# Homo sapiens ELOVL7 – Very long chain fatty acid elongase 7

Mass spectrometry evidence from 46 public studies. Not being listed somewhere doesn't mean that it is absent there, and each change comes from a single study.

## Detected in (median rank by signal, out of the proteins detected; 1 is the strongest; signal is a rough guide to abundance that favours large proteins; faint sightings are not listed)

- platelets: rank 1600 of 3100 (3 studies, 1300 to 1700)
- JHOC-5 cells: rank 2700 of 6900 (2 studies, 2500 to 2800)
- jejunal mucosa: rank 2600 of 6400 (1 study)
- SK-OV-3 cells: rank 2400 of 4900 (1 study)
- jejunal enterocytes: rank 2700 of 6200 (1 study)
- colon organoids: rank 3100 of 7500 (1 study)
- skin organoid epidermis: rank 3200 of 7100 (1 study)
- transplanted colon organoids: rank 3400 of 6700 (1 study)
- CaOV3 cells: rank 3000 of 5000 (1 study)
- HCC1937 cells: rank 2800 of 4100 (1 study)
- HAP1 cells: rank 4100 of 8200 (2 studies, 3800 to 4500)
- bile duct: rank 3200 of 4600 (1 study)
- monocyte-derived macrophages: rank 3800 of 5800 (1 study)
- IGROV1 cells: rank 3600 of 5200 (1 study)
- Huh7 cells: rank 5000 of 8600 (2 studies, 3200 to 6700)
- HEK293 cells: rank 4700 of 7700 (3 studies, 4400 to 5800)
- HepG2 cells: rank 5200 of 7900 (2 studies, 4800 to 5600)
- HEK293T cells: rank 5400 of 8600 (3 studies, 4200 to 6600)
- A431 cells: rank 5300 of 8000 (2 studies, 5200 to 5500)
- SU.86.86 cells: rank 5500 of 7900 (1 study)
- SW1463 cells: rank 5900 of 8600 (1 study)
- MDA-MB-468 cells: rank 7400 of 11000 (1 study)

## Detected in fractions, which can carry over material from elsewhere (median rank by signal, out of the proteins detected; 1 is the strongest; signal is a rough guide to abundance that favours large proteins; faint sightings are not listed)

- ARPE-19 cells, late endosomes: rank 720 of 2400 (1 study)

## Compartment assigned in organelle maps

- mitochondrion (UniProt gives endoplasmic reticulum): NCI-H1568 cells
- endoplasmic reticulum, including peroxisome: HCC827 cells
- endoplasmic reticulum: HEK293 cells

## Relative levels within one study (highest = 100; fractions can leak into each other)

- HCC1187 cells 100, HCC1937 cells 87, MCF7 cells 75, LCC2 cells 58, down to HCC70 cells 22
- CAL-51 cells 100, HCC38 cells 68, BT-20 cells 64, MCF7 cells 63, down to MDA-MB-157 cells 30
- HLE cells 100, PLC/PRF/5 cells 78, HLF cells 45, SNU-182 cells 24, down to HepG2 cells 4
- HLE cells 100, PLC/PRF/5 cells 78, HLF cells 44, SNU-182 cells 24, down to HepG2 cells 4

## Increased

- toxic epidermal necrolysis vs healthy skin, in pan-cytokeratin-positive keratinocytes laser-microdissected from FFPE skin biopsies of people: quantified only in TEN (n=5)
- ATPAF1, ATPAF2 and FMC1 triple knockout vs wild type, in mitoplasts from human HEK293 cells: 1.8x (n=2)
- 14 days on 2D polystyrene vs day 0, in CD34-positive hematopoietic stem cells from mobilized peripheral blood of healthy donors, expanded in vitro: 1.9x (n=4)
- 50 µM mitragynine (24 h) vs DMSO vehicle, in human HT-29 colorectal adenocarcinoma cells: 1.8x (n=5)
- LPS (24 h) vs unstimulated, in human iPSC-derived macrophages (KOLF2 line) differentiated in culture: 3.5x (n=3)
- LNCaP prostate cancer cells vs benign RWPE-1 cells, both in MEM, in human LNCaP prostate cancer cells vs human RWPE-1 benign prostate epithelial cells: 3.5x (n=3)
- 10 nM R1881 vs ethanol vehicle, in human LNCaP cells grown in charcoal-stripped serum medium: 3.3x (n=3)
- large cell neuroendocrine carcinoma vs adenocarcinoma, in early-stage non-small cell lung cancer tumours: 1.3x (n=10)
- M1 polarization (LPS + IFN-gamma) vs M2 polarization (IL-4 + IL-13), in in vitro polarized macrophages derived from blood monocytes of healthy donors: 16x (n=3)
- 500 nM brequinar (7 days) vs DMSO, in human PaTu-8902 pancreatic cancer cells: 1.3x (n=3)
- hypoxia vs normoxia, both at pH 6.4, in human SW1222 colorectal cancer cells: 2.2x (n=3)

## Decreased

- 22Rv1 prostate cancer cells vs benign RWPE-1 cells, both in MEM, in human 22Rv1 prostate cancer cells vs human RWPE-1 benign prostate epithelial cells: 2.5x (n=3)
- development group (neonates and infants) vs children and adults, in brain microvessels isolated from post-mortem human cortex: 2.9x (n=10)
- hepatocellular carcinoma vs intrahepatic cholangiocarcinoma on normal liver, in fresh-frozen tumour tissue from patients with liver or bile duct cancers: 10x (n=6)
- PC3 prostate cancer cells vs benign RWPE-1 cells, both in MEM, in human PC3 prostate cancer cells vs human RWPE-1 benign prostate epithelial cells: quantified only in RWPE-1 MEM (n=3)

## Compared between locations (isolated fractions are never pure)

- HLE cells vs PH5CH hepatocytes, in Homo sapiens: 13x higher (n=3)